Title: PPIF – Peptidyl-prolyl cis-trans isomerase, Macaca mulatta

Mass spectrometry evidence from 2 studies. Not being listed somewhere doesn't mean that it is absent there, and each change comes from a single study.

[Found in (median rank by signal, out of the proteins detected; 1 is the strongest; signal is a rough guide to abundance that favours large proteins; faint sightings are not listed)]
- adrenal gland: #320 of 7100 (1 study)
- heart: #260 of 3300 (1 study)
- liver: #460 of 4900 (1 study)
- pancreas: #570 of 5300 (1 study)
- kidney: #630 of 5900 (1 study)
- skin of back: #600 of 5300 (1 study)
- thymus: #690 of 6800 (1 study)
- facial skin: #530 of 3400 (1 study)
- ileocecum: #720 of 5300 (1 study)
- ovary: #670 of 4400 (1 study)
- stomach: #840 of 6600 (1 study)
- skeletal muscle: #480 of 2000 (1 study)
- duodenum: #870 of 5900 (1 study)
- femoral vein: #740 of 3300 (1 study)
- fallopian tube: #1100 of 6400 (1 study)
- cecum: #1100 of 6500 (1 study)
- carotid artery: #970 of 4500 (1 study)
- hypothalamus: #1200 of 6100 (1 study)
- supramarginal gyrus: #1400 of 6200 (1 study)
- thyroid gland: #1300 of 5000 (1 study)
- spleen: #1500 of 6400 (1 study)
- superior temporal gyrus: #1500 of 6000 (1 study)
- frontal pole: #1500 of 6000 (1 study)
- hippocampus: #1600 of 5800 (1 study)
- aortic arch: #2400 of 4800 (1 study)
- uterus: #3000 of 4800 (1 study)
- lung: #3400 of 6200 (1 study)

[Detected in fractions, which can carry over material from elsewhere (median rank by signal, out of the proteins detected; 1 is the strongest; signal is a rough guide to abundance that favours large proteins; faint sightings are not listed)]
- prefrontal cortex, heat-stable fraction: #350 of 1200 (1 study)

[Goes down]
- elderly (23-27 years) vs juvenile (3 years) — ovary of female rhesus macaques — 2.9x (n=4)